## Aminoacylase-1B (Acy1b), Rattus norvegicus [Q6PTT0]

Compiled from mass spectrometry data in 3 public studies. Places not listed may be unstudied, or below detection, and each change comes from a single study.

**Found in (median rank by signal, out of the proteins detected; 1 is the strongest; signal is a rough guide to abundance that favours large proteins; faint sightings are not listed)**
PC12 cells; no. 930 of 3600 (1 study)
bone marrow mesenchymal stromal cells; no. 2800 of 7300 (1 study)

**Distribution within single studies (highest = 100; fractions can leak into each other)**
kidney 100

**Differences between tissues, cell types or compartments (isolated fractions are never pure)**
Rattus norvegicus | lung vs kidney | quantified only in kidney (n=4)
Rattus norvegicus | testis vs kidney | quantified only in kidney (n=4)